Title: Drosophila melanogaster ttm50 Mitochondrial import inner membrane translocase subunit TIM50-C

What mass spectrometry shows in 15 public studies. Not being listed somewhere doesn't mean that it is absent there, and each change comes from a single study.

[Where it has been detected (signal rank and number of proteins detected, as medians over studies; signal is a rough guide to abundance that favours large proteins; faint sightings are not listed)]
flight muscle [#240 of 2200 (1 study)]
whole body [#1000 of 3100 (3 studies, 990 to 1200)]
testis [#1500 of 5700 (1 study)]
prepupa [#1800 of 6900 (1 study)]
head [#1500 of 4600 (4 studies, 600 to 1600)]
male accessory gland [#960 of 1600 (1 study)]
larva [#1800 of 5100 (2 studies, 1600 to 2000)]
S2R+ cells [#1800 of 4200 (1 study)]

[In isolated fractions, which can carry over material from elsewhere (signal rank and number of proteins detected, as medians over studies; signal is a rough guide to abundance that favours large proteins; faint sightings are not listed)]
Kc167 cells, nucleus [#220 of 3600 (1 study)]
L2-4 cells, membranes [#780 of 3900 (1 study)]
L2-4 cells, final pellet [#730 of 3300 (1 study)]

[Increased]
Virilizer knockdown vs lacZ control knockdown — Drosophila S2R+ cells — 1.6x (n=4)

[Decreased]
salm knockdown vs wild type — indirect flight muscles of adult Drosophila melanogaster — 2.3x (n=2)

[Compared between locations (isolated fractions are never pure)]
jump muscle vs flight muscle — Drosophila melanogaster — 7.5x lower (n=2)